**RASGRP2 (RAS guanyl releasing protein 2) in Sus scrofa**

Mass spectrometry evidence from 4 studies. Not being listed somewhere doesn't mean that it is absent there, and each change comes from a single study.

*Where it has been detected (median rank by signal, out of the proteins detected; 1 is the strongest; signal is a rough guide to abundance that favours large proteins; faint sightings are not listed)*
- peripheral blood mononuclear cells | no. 1800 of 2800 (1 study)
- lung | no. 2300 of 4600 (1 study)
- proximal colon | no. 2200 of 3500 (1 study)
- right ventricle | no. 3400 of 5000 (1 study)
- left ventricle | no. 3400 of 5000 (1 study)